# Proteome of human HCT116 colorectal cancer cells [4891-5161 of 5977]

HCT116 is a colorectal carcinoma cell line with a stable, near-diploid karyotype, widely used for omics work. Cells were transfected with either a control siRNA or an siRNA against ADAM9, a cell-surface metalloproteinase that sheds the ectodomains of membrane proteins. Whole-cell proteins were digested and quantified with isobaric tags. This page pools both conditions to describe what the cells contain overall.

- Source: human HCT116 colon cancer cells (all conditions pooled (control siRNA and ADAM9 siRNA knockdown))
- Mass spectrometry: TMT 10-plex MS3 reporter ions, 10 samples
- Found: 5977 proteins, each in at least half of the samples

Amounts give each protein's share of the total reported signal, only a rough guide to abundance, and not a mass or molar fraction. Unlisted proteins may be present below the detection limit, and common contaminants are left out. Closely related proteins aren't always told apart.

Heparanase (HPSE) [Q9Y251]: 3 ppm; V-type proton ATPase 116 kDa subunit a 3 (TCIRG1) [Q13488]: 3 ppm; Protein EFR3 homolog A (EFR3A) [Q14156]: 3 ppm; Transmembrane protein 223 (TMEM223) [A0PJW6]: 3 ppm; 2-hydroxyacyl-CoA lyase 1 (HACL1) [Q9UJ83]: 3 ppm; G-protein-signaling modulator 1 (GPSM1) [Q86YR5]: 3 ppm; Ubiquitin-associated domain-containing protein 2 (UBAC2) [Q8NBM4]: 3 ppm; WD repeat-containing protein 81 (WDR81) [Q562E7]: 3 ppm; Cyclin-dependent kinase 6 (CDK6) [Q00534]: 3 ppm; WASH complex subunit 3 (WASHC3) [Q9Y3C0]: 2.9 ppm; Eukaryotic translation initiation factor 4E transporter (EIF4ENIF1) [Q9NRA8]: 2.9 ppm.
Endoplasmic reticulum mannosyl-oligosaccharide 1,2-alpha-mannosidase (MAN1B1) [Q9UKM7]: 2.9 ppm; Mitochondrial peptide methionine sulfoxide reductase (MSRA) [Q9UJ68]: 2.9 ppm; Transcriptional adapter 2-beta (TADA2B) [Q86TJ2]: 2.9 ppm; Protein FAM118B (FAM118B) [Q9BPY3]: 2.9 ppm; AT-rich interactive domain-containing protein 4B (ARID4B) [Q4LE39]: 2.9 ppm; Trafficking protein particle complex subunit 5 (TRAPPC5) [Q8IUR0]: 2.9 ppm; Gem-associated protein 6 (GEMIN6) [Q8WXD5]: 2.9 ppm; Phosphomannomutase 1 (PMM1) [Q92871]: 2.9 ppm; TOM1-like protein 2 (TOM1L2) [Q6ZVM7]: 2.9 ppm; Spindle and kinetochore-associated protein 3 (SKA3) [Q8IX90]: 2.9 ppm; tRNA-splicing endonuclease subunit Sen2 (TSEN2) [Q8NCE0]: 2.9 ppm.
Transducin-like enhancer protein 3 (TLE3) [Q04726]: 2.9 ppm; Metal-response element-binding transcription factor 2 (MTF2) [Q9Y483]: 2.9 ppm; Iron-sulfur cluster assembly factor IBA57, mitochondrial (IBA57) [Q5T440]: 2.9 ppm; Galactose-1-phosphate uridylyltransferase (GALT) [P07902]: 2.9 ppm; Interferon regulatory factor 3 (IRF3) [Q14653]: 2.9 ppm; Myosin light chain 3 (MYL3/MYL1) [P08590]: 2.9 ppm; Transmembrane protein 230 (TMEM230) [Q96A57]: 2.9 ppm; E3 ubiquitin-protein ligase MARCHF5 (MARCHF5) [Q9NX47]: 2.9 ppm; RILP-like protein 1 (RILPL1) [Q5EBL4]: 2.9 ppm; Galactosylgalactosylxylosylprotein 3-beta-glucuronosyltransferase 3 (B3GAT3) [O94766]: 2.8 ppm; Ubiquitin carboxyl-terminal hydrolase 32 (USP32) [Q8NFA0]: 2.8 ppm.
Cysteine protease ATG4B (ATG4B) [Q9Y4P1]: 2.8 ppm; Ras-associated and pleckstrin homology domains-containing protein 1 (RAPH1) [Q70E73]: 2.8 ppm; Vitamin K-dependent gamma-carboxylase (GGCX) [P38435]: 2.8 ppm; NF-kappa-B inhibitor beta (NFKBIB) [Q15653]: 2.8 ppm; Solute carrier family 35 member E1 (SLC35E1) [Q96K37]: 2.8 ppm; Osteopetrosis-associated transmembrane protein 1 (OSTM1) [Q86WC4]: 2.8 ppm; Serine/threonine-protein phosphatase 4 regulatory subunit 3B (PPP4R3B) [Q5MIZ7]: 2.8 ppm; Transcription initiation factor TFIID subunit 10 (TAF10) [Q12962]: 2.8 ppm; Basal cell adhesion molecule (BCAM) [P50895]: 2.8 ppm; Deoxyguanosine kinase, mitochondrial (DGUOK) [Q16854]: 2.8 ppm; Arf-GAP with GTPase, ANK repeat and PH domain-containing protein 3 (AGAP3) [Q96P47]: 2.8 ppm.
Peptide deformylase, mitochondrial (PDF) [Q9HBH1]: 2.8 ppm; E3 ubiquitin-protein ligase NEDD4 (NEDD4) [P46934]: 2.8 ppm; 3-keto-steroid reductase/17-beta-hydroxysteroid dehydrogenase 7 (HSD17B7) [P56937]: 2.8 ppm; Stearoyl-CoA desaturase 5 (SCD5) [Q86SK9]: 2.8 ppm; Haloacid dehalogenase-like hydrolase domain-containing protein 3 (HDHD3) [Q9BSH5]: 2.8 ppm; Transcription factor RFX3 (RFX3) [P48380]: 2.8 ppm; Monoacylglycerol lipase ABHD6 (ABHD6) [Q9BV23]: 2.8 ppm; Carboxy-terminal domain RNA polymerase II polypeptide A small phosphatase 1 (CTDSP1) [Q9GZU7]: 2.7 ppm; Phosphatidylinositol-3,5-bisphosphate 3-phosphatase MTMR14 (MTMR14) [Q8NCE2]: 2.7 ppm; BTB/POZ domain-containing protein KCTD1 (KCTD1) [Q719H9]: 2.7 ppm; DNA-directed RNA polymerase III subunit RPC5 (POLR3E) [Q9NVU0]: 2.7 ppm.
Rho guanine nucleotide exchange factor 5 (ARHGEF5) [Q12774]: 2.7 ppm; Secretion-regulating guanine nucleotide exchange factor (SERGEF) [Q9UGK8]: 2.7 ppm; 1-acyl-sn-glycerol-3-phosphate acyltransferase alpha (AGPAT1) [Q99943]: 2.7 ppm; UPF0538 protein C2orf76 (C2orf76) [Q3KRA6]: 2.7 ppm; Phospholipid-transporting ATPase IF (ATP11B) [Q9Y2G3]: 2.7 ppm; Nuclease EXOG, mitochondrial (EXOG) [Q9Y2C4]: 2.7 ppm; Protein kinase C zeta type (PRKCZ) [Q05513]: 2.7 ppm; Zinc finger protein 574 (ZNF574) [Q6ZN55]: 2.7 ppm; N-acetyltransferase ESCO1 (ESCO1) [Q5FWF5]: 2.7 ppm; DNA-directed RNA polymerase III subunit RPC7 (POLR3G) [O15318]: 2.7 ppm; Zinc finger protein RFP (TRIM27) [P14373]: 2.7 ppm.
Acyl-CoA-binding domain-containing protein 6 (ACBD6) [Q9BR61]: 2.7 ppm; Kinesin-like protein KIF3C (KIF3C) [O14782]: 2.7 ppm; SEC14-like protein 2 (SEC14L2) [O76054]: 2.7 ppm; Protein KHNYN (KHNYN) [O15037]: 2.7 ppm; COUP transcription factor 1 (NR2F1) [P10589]: 2.7 ppm; Beta-1,4-galactosyltransferase 1 (B4GALT1) [P15291]: 2.7 ppm; GPI-anchor transamidase component GPAA1 (GPAA1) [O43292]: 2.7 ppm; Condensin-2 complex subunit D3 (NCAPD3) [P42695]: 2.7 ppm; FHF complex subunit HOOK-interacting protein 1B (FHIP1B) [Q8N612]: 2.7 ppm; Man(5)GlcNAc(2)-PP-dolichol translocation protein RFT1 (RFT1) [Q96AA3]: 2.7 ppm; Sperm-associated antigen 1 (SPAG1) [Q07617]: 2.7 ppm.
WD repeat and coiled-coil-containing protein (WDCP) [Q9H6R7]: 2.7 ppm; Methyltransferase HEMK2 (HEMK2) [Q9Y5N5]: 2.6 ppm; Fibronectin type-III domain-containing protein 3A (FNDC3A) [Q9Y2H6]: 2.6 ppm; DCN1-like protein 3 (DCUN1D3) [Q8IWE4]: 2.6 ppm; Meiosis regulator and mRNA stability factor 1 (MARF1) [Q9Y4F3]: 2.6 ppm; Glutathione S-transferase C-terminal domain-containing protein (GSTCD) [Q8NEC7]: 2.6 ppm; Exocyst complex component 6 (EXOC6) [Q8TAG9]: 2.6 ppm; Tissue alpha-L-fucosidase (FUCA1) [P04066]: 2.6 ppm; Carboxypeptidase A4 (CPA4) [Q9UI42]: 2.6 ppm; DnaJ homolog subfamily B member 14 (DNAJB14) [Q8TBM8]: 2.6 ppm; Rab GTPase-binding effector protein 2 (RABEP2) [Q9H5N1]: 2.6 ppm.
Chromatin assembly factor 1 subunit A (CHAF1A) [Q13111]: 2.6 ppm; Melanoma-associated antigen D1 (MAGED1) [Q9Y5V3]: 2.6 ppm; Sickle tail protein homolog (KIAA1217) [Q5T5P2]: 2.6 ppm; FYVE, RhoGEF and PH domain-containing protein 4 (FGD4) [Q96M96]: 2.6 ppm; DCC-interacting protein 13-beta (APPL2) [Q8NEU8]: 2.6 ppm; MIF4G domain-containing protein (MIF4GD) [A9UHW6]: 2.6 ppm; SWI/SNF-related matrix-associated actin-dependent regulator of chromatin subfamily A member 2 (SMARCA2) [P51531]: 2.6 ppm; Transmembrane protein 135 (TMEM135) [Q86UB9]: 2.6 ppm; Centrosomal protein of 85 kDa (CEP85) [Q6P2H3]: 2.6 ppm; Zinc transporter ZIP4 (SLC39A4) [Q6P5W5]: 2.6 ppm; Transmembrane protein 41A (TMEM41A) [Q96HV5]: 2.6 ppm.
Guanine nucleotide exchange factor MSS4 (RABIF) [P47224]: 2.6 ppm; Phosphatidylserine synthase 2 (PTDSS2) [Q9BVG9]: 2.6 ppm; Tyrosyl-DNA phosphodiesterase 1 (TDP1) [Q9NUW8]: 2.6 ppm; TIMELESS-interacting protein (TIPIN) [Q9BVW5]: 2.5 ppm; Calcium uniporter regulatory subunit MCUb, mitochondrial (MCUB) [Q9NWR8]: 2.5 ppm; Mediator of RNA polymerase II transcription subunit 13 (MED13) [Q9UHV7]: 2.5 ppm; Myosin regulatory light polypeptide 9 (MYL9) [P24844]: 2.5 ppm; Mitogen-activated protein kinase kinase kinase kinase 5 (MAP4K5) [Q9Y4K4]: 2.5 ppm; PALM2-AKAP2 fusion protein (PALM2AKAP2) [Q9Y2D5]: 2.5 ppm; Non-homologous end-joining factor 1 (NHEJ1) [Q9H9Q4]: 2.5 ppm; Ribonucleoprotein PTB-binding 2 (RAVER2) [Q9HCJ3]: 2.5 ppm.
One cut domain family member 3 (ONECUT3/ONECUT1/ONECUT2) [O60422]: 2.5 ppm; Tripartite motif-containing protein 59 (TRIM59) [Q8IWR1]: 2.5 ppm; Glutamine and serine-rich protein 1 (QSER1) [Q2KHR3]: 2.5 ppm; Protein FAM98C (FAM98C) [Q17RN3]: 2.5 ppm; Phosphatidylinositol 4-kinase beta (PI4KB) [Q9UBF8]: 2.5 ppm; Transforming acidic coiled-coil-containing protein 2 (TACC2) [O95359]: 2.5 ppm; Serum response factor-binding protein 1 (SRFBP1) [Q8NEF9]: 2.5 ppm; Oxysterol-binding protein-related protein 10 (OSBPL10) [Q9BXB5]: 2.5 ppm; Tetratricopeptide repeat protein 39C (TTC39C) [Q8N584]: 2.5 ppm; Protein Njmu-R1 (C17orf75) [Q9HAS0]: 2.5 ppm; Centromere protein F (CENPF) [P49454]: 2.5 ppm.
Transcription factor SPT20 homolog (SUPT20H) [Q8NEM7]: 2.5 ppm; Transmembrane protein 245 (TMEM245) [Q9H330]: 2.5 ppm; Transmembrane protein 126A (TMEM126A) [Q9H061]: 2.5 ppm; Mediator of RNA polymerase II transcription subunit 29 (MED29) [Q9NX70]: 2.5 ppm; BEN domain-containing protein 3 (BEND3) [Q5T5X7]: 2.5 ppm; Lysine-specific histone demethylase 2 (KDM1B) [Q8NB78]: 2.4 ppm; Cilia- and flagella-associated protein 97 (CFAP97) [Q9P2B7]: 2.4 ppm; START domain-containing protein 10 (STARD10) [Q9Y365]: 2.4 ppm; Intraflagellar transport protein 140 homolog (IFT140) [Q96RY7]: 2.4 ppm; Ral guanine nucleotide dissociation stimulator-like 3 (RGL3) [Q3MIN7]: 2.4 ppm; Protein disulfide-isomerase TMX3 (TMX3) [Q96JJ7]: 2.4 ppm.
E3 ubiquitin-protein ligase RNF113A (RNF113A) [O15541]: 2.4 ppm; Leucine zipper putative tumor suppressor 2 (LZTS2) [Q9BRK4]: 2.4 ppm; Arpin (ARPIN) [Q7Z6K5]: 2.4 ppm; Serine racemase (SRR) [Q9GZT4]: 2.4 ppm; E3 ubiquitin-protein ligase RING1 (RING1) [Q06587]: 2.4 ppm; Liprin-alpha-3 (PPFIA3) [O75145]: 2.4 ppm; Putative ATP-dependent DNA helicase DDX11-like protein 8 (DDX11L8/DDX12P/DDX11) [A8MPP1]: 2.4 ppm; G patch domain-containing protein 2 (GPATCH2) [Q9NW75]: 2.4 ppm; Anaphase-promoting complex subunit 5 (ANAPC5) [Q9UJX4]: 2.4 ppm; TBC1 domain family member 13 (TBC1D13) [Q9NVG8]: 2.4 ppm; Protein lin-54 homolog (LIN54) [Q6MZP7]: 2.4 ppm.
V-type proton ATPase 116 kDa subunit a 2 (ATP6V0A2) [Q9Y487]: 2.4 ppm; Caspase-3 (CASP3) [P42574]: 2.4 ppm; Methyl-CpG-binding domain protein 1 (MBD1) [Q9UIS9]: 2.3 ppm; Fatty acid desaturase 3 (FADS3) [Q9Y5Q0]: 2.3 ppm; Zinc finger protein 316 (ZNF316) [A6NFI3]: 2.3 ppm; Diacylglycerol kinase theta (DGKQ) [P52824]: 2.3 ppm; Proton-coupled zinc antiporter SLC30A5 (SLC30A5) [Q8TAD4]: 2.3 ppm; tRNA (adenine(58)-N(1))-methyltransferase, mitochondrial (TRMT61B) [Q9BVS5]: 2.3 ppm; Phospholipase D2 (PLD2) [O14939]: 2.3 ppm; Reticulophagy regulator 3 (RETREG3) [Q86VR2]: 2.3 ppm; Membrane-associated tyrosine- and threonine-specific cdc2-inhibitory kinase (PKMYT1) [Q99640]: 2.3 ppm.
Mothers against decapentaplegic homolog 2 (SMAD2) [Q15796]: 2.3 ppm; Distal membrane-arm assembly complex protein 2 (DMAC2) [Q9NW81]: 2.3 ppm; Zinc finger protein-like 1 (ZFPL1) [O95159]: 2.3 ppm; REST corepressor 3 (RCOR3) [Q9P2K3]: 2.3 ppm; Kelch repeat and BTB domain-containing protein 2 (KBTBD2) [Q8IY47]: 2.3 ppm; Guanine nucleotide exchange factor for Rab-3A (RAB3IL1) [Q8TBN0]: 2.3 ppm; DNA dC->dU-editing enzyme APOBEC-3D (APOBEC3D/APOBEC3B) [Q96AK3]: 2.3 ppm; Myotubularin-related protein 10 (MTMR10) [Q9NXD2]: 2.3 ppm; RAB11-binding protein RELCH (RELCH) [Q9P260]: 2.3 ppm; NAD-dependent protein deacetylase sirtuin-1 (SIRT1) [Q96EB6]: 2.3 ppm; Chromatin modification-related protein MEAF6 (MEAF6) [Q9HAF1]: 2.3 ppm.
Vacuolar protein sorting-associated protein 52 homolog (VPS52) [Q8N1B4]: 2.3 ppm; Mitochondrial potassium channel ATP-binding subunit (ABCB8) [Q9NUT2]: 2.3 ppm; Prenylcysteine oxidase 1-like (PCYOX1L) [Q8NBM8]: 2.3 ppm; DnaJ homolog subfamily C member 15 (DNAJC15) [Q9Y5T4]: 2.3 ppm; Delta-aminolevulinic acid dehydratase (ALAD) [P13716]: 2.2 ppm; Gamma-tubulin complex component 5 (TUBGCP5) [Q96RT8]: 2.2 ppm; Ribulose-phosphate 3-epimerase (RPE) [Q96AT9]: 2.2 ppm; Transient receptor potential cation channel subfamily M member 7 (TRPM7) [Q96QT4]: 2.2 ppm; tRNA (guanine(10)-N(2))-methyltransferase TRMT11 (TRMT11) [Q7Z4G4]: 2.2 ppm; Centromere protein C (CENPC) [Q03188]: 2.2 ppm; Netrin receptor UNC5B (UNC5B) [Q8IZJ1]: 2.2 ppm.
Protein phosphatase Slingshot homolog 1 (SSH1) [Q8WYL5]: 2.2 ppm; Surfeit locus protein 2 (SURF2) [Q15527]: 2.2 ppm; Cysteine-rich protein 2 (CRIP2) [P52943]: 2.2 ppm; LIM domain kinase 1 (LIMK1) [P53667]: 2.2 ppm; Apolipoprotein L2 (APOL2) [Q9BQE5]: 2.2 ppm; UDP-glucuronic acid decarboxylase 1 (UXS1) [Q8NBZ7]: 2.2 ppm; S-adenosylmethionine decarboxylase proenzyme (AMD1) [P17707]: 2.2 ppm; Microprocessor complex subunit DGCR8 (DGCR8) [Q8WYQ5]: 2.2 ppm; Fanconi anemia group B protein (FANCB) [Q8NB91]: 2.2 ppm; Rab-like protein 2B (RABL2B/RABL2A) [Q9UNT1]: 2.2 ppm; Pannexin-1 (PANX1) [Q96RD7]: 2.2 ppm.
Magnesium transporter MRS2 homolog, mitochondrial (MRS2) [Q9HD23]: 2.2 ppm; Putative coiled-coil domain-containing protein 144C (CCDC144CP/CCDC144BP) [Q8IYA2]: 2.2 ppm; Securin (PTTG1/PTTG2) [O95997]: 2.2 ppm; Protein TANC2 (TANC2) [Q9HCD6]: 2.2 ppm; ETS-related transcription factor Elf-1 (ELF1) [P32519]: 2.2 ppm; Dephospho-CoA kinase domain-containing protein (DCAKD) [Q8WVC6]: 2.2 ppm; Interferon regulatory factor 6 (IRF6) [O14896]: 2.2 ppm; BLOC-2 complex member HPS6 (HPS6) [Q86YV9]: 2.2 ppm; Leucine-rich repeat and calponin homology domain-containing protein 1 (LRCH1) [Q9Y2L9]: 2.2 ppm; Mediator of RNA polymerase II transcription subunit 8 (MED8) [Q96G25]: 2.2 ppm; KIAA0415 gene product (KIAA0415) [A4D1Z4]: 2.2 ppm.
F-box only protein 21 (FBXO21) [O94952]: 2.2 ppm; Nibrin (NBN) [O60934]: 2.2 ppm; HMG domain-containing protein 4 (HMGXB4) [Q9UGU5]: 2.2 ppm; Protein fem-1 homolog B (FEM1B) [Q9UK73]: 2.1 ppm; Protein lifeguard 3 (TMBIM1) [Q969X1]: 2.1 ppm; Menin (MEN1) [O00255]: 2.1 ppm; Limb region 1 protein homolog (LMBR1/LMBR1L) [Q8WVP7]: 2.1 ppm; Protein kinase (pk) [D4Q8H0]: 2.1 ppm; Gem-associated protein 8 (GEMIN8) [Q9NWZ8]: 2.1 ppm; Secernin-2 (SCRN2) [Q96FV2]: 2.1 ppm; E3 ISG15--protein ligase HERC5 (HERC5) [Q9UII4]: 2.1 ppm.
Signal peptidase complex catalytic subunit SEC11C (SEC11C) [Q9BY50]: 2.1 ppm; Lymphocyte function-associated antigen 3 (CD58) [P19256]: 2.1 ppm; E3 SUMO-protein ligase PIAS2 (PIAS2) [O75928]: 2.1 ppm; Vacuolar protein sorting-associated protein 8 homolog (VPS8) [Q8N3P4]: 2.1 ppm; Protein argonaute-3 (AGO3) [Q9H9G7]: 2.1 ppm; Heme A synthase COX15 (COX15) [Q7KZN9]: 2.1 ppm; Trafficking protein particle complex subunit 2-like protein (TRAPPC2L) [Q9UL33]: 2.1 ppm; Calpain-5 (CAPN5) [O15484]: 2.1 ppm; Pleckstrin homology domain-containing family H member 3 (PLEKHH3) [Q7Z736]: 2.1 ppm; PDZ and LIM domain protein 3 (PDLIM3) [Q53GG5]: 2.1 ppm; Casein kinase I isoform gamma-3 (CSNK1G3/CSNK1G2) [Q9Y6M4]: 2.1 ppm.
Glycylpeptide N-tetradecanoyltransferase 2 (NMT2) [O60551]: 2.1 ppm; Zinc finger MYM-type protein 1 (ZMYM1) [Q5SVZ6]: 2.1 ppm; Disks large-associated protein 5 (DLGAP5) [Q15398]: 2.1 ppm; Kelch-like protein 42 (KLHL42) [Q9P2K6]: 2.1 ppm; Palmitoyltransferase ZDHHC13 (ZDHHC13) [Q8IUH4]: 2.1 ppm; NOP protein chaperone 1 (NOPCHAP1) [Q8N5I9]: 2.1 ppm; Zinc finger protein 280C (ZNF280C) [Q8ND82]: 2 ppm; Aryl hydrocarbon receptor (AHR) [P35869]: 2 ppm; Ubiquitin carboxyl-terminal hydrolase 30 (USP30) [Q70CQ3]: 2 ppm; Pre-mRNA-splicing factor SYF2 (SYF2) [O95926]: 2 ppm; Zinc finger and BTB domain-containing protein 39 (ZBTB39) [O15060]: 2 ppm.
Katanin p80 WD40 repeat-containing subunit B1 (KATNB1) [Q9BVA0]: 2 ppm; Unconventional myosin-X (MYO10) [Q9HD67]: 2 ppm; GPI ethanolamine phosphate transferase 3, catalytic subunit (PIGO) [Q8TEQ8]: 2 ppm; Zinc finger CCCH-type antiviral protein 1-like (ZC3HAV1L) [Q96H79]: 2 ppm; Eukaryotic translation initiation factor 2-alpha kinase 1 (EIF2AK1) [Q9BQI3]: 2 ppm; Tissue factor (F3) [P13726]: 2 ppm; Roquin-1 (RC3H1) [Q5TC82]: 2 ppm; Receptor-binding cancer antigen expressed on SiSo cells (EBAG9) [O00559]: 2 ppm; Sorting nexin-15 (SNX15) [Q9NRS6]: 2 ppm; Protein transport protein Sec61 subunit gamma (SEC61G) [P60059]: 2 ppm; Histone acetyltransferase p300 (EP300) [Q09472]: 2 ppm.
Golgin subfamily A member 7 (GOLGA7) [Q7Z5G4]: 2 ppm; Testis-expressed protein 30 (TEX30) [Q5JUR7]: 2 ppm; Nonsense-mediated mRNA decay factor SMG5 (SMG5) [Q9UPR3]: 2 ppm; Coordinator of PRMT5 and differentiation stimulator (COPRS) [Q9NQ92]: 2 ppm; La-related protein 1B (LARP1B) [Q659C4]: 2 ppm; Transport and Golgi organization protein 6 homolog (TANGO6) [Q9C0B7]: 2 ppm; F-box only protein 3 (FBXO3) [Q9UK99]: 2 ppm; Transmembrane prolyl 4-hydroxylase (P4HTM) [Q9NXG6]: 1.9 ppm; Mitogen-activated protein kinase kinase kinase 4 (MAP3K4) [Q9Y6R4]: 1.9 ppm; GDP-fucose protein O-fucosyltransferase 2 (POFUT2) [Q9Y2G5]: 1.9 ppm; UPF0235 protein C15orf40 (C15orf40) [Q8WUR7]: 1.9 ppm.
Beta/gamma crystallin domain-containing protein 2 (CRYBG2) [Q8N1P7]: 1.9 ppm; MAP7 domain-containing protein 3 (MAP7D3) [Q8IWC1]: 1.9 ppm; Protein diaphanous homolog 3 (DIAPH3) [Q9NSV4]: 1.9 ppm; Synaptojanin-1 (SYNJ1) [O43426]: 1.9 ppm; TBC1 domain family member 22A (TBC1D22A) [Q8WUA7]: 1.9 ppm; Tripartite motif-containing protein 44 (TRIM44) [Q96DX7]: 1.9 ppm; Acyl-coenzyme A synthetase ACSM3, mitochondrial (ACSM3) [Q53FZ2]: 1.9 ppm; LysM and putative peptidoglycan-binding domain-containing protein 3 (LYSMD3) [Q7Z3D4]: 1.9 ppm; Leucine-rich repeat and calponin homology domain-containing protein 4 (LRCH4) [O75427]: 1.9 ppm; Exportin-6 (XPO6) [Q96QU8]: 1.9 ppm; ATP synthase subunit s, mitochondrial (DMAC2L) [Q99766]: 1.9 ppm.
Protein kinase C epsilon type (PRKCE) [Q02156]: 1.9 ppm; Voltage-gated chloride channel TMC4 (TMC4) [Q7Z404]: 1.9 ppm; Interferon-induced protein with tetratricopeptide repeats 5 (IFIT5) [Q13325]: 1.9 ppm; Pseudouridylate synthase RPUSD4, mitochondrial (RPUSD4) [Q96CM3]: 1.9 ppm; N-sulphoglucosamine sulphohydrolase (SGSH) [P51688]: 1.9 ppm; NEDD4-like E3 ubiquitin-protein ligase WWP2 (WWP2) [O00308]: 1.9 ppm; Protein THEM6 (THEM6) [Q8WUY1]: 1.9 ppm.